== Arabidopsis thaliana Vacuolar fusion protein CCZ1 homolog A (CCZ1A) ==

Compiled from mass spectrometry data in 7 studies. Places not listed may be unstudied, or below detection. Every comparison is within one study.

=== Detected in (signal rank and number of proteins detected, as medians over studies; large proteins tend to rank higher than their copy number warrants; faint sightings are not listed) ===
seed | rank 4100 of 7800 (1 study)
root | rank 4500 of 6600 (3 studies, 3400 to 5200)

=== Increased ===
Cvi-0 vs Col-0, imbibed seeds, polysomal fraction [seeds of Arabidopsis thaliana accession Cvi-0 vs seeds of Arabidopsis thaliana accession Col-0]: 2.8x (n=3)

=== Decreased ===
imbibed (48 h) vs freshly harvested seeds, polysomal fraction [seeds of Arabidopsis thaliana accession Col-0]: 7.3x (n=3)
nitrogen starvation vs control with nitrogen, in atg8 nine-gene mutant [Arabidopsis thaliana plants]: quantified only in atg8 control (n=4)

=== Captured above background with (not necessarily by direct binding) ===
PININ-TurboID vs TurboID-YFP control [streptavidin pull-downs from 10-day-old Arabidopsis thaliana seedlings]: quantified only in PININ-TurboID (n=3)